# Pseudomonas aeruginosa PA14_56540 Putative flavoprotein

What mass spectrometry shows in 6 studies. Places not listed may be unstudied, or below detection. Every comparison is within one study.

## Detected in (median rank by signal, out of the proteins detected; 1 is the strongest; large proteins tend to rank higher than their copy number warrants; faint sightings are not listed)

- pellicle biofilm — #1100 of 1800 (1 study)
- cultured cells — #1400 of 2700 (5 studies, 650 to 3100)

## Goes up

- Pseudomonas aeruginosa PA14 liquid cultures | 6 h vs 1 h of growth | 1.8× (n=4)

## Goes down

- Pseudomonas aeruginosa UCBPP-PA14 cells in MOPS minimal medium | nutrient-replete growth vs 48 h nitrogen starvation | 5.3× (n=4)